Tc00.1047053503893.30 – Uncharacterized protein, Trypanosoma cruzi [Q4DL45]

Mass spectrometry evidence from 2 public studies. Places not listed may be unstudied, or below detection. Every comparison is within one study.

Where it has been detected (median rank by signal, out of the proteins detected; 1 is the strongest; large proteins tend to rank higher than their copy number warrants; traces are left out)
cultured cells; no. 470 of 1900 (1 study)
cultured cells; no. 670 of 1900 (1 study)
epimastigotes; no. 1500 of 7500 (1 study)
trypomastigotes; no. 1800 of 3400 (1 study)
amastigotes; no. 2300 of 4700 (1 study)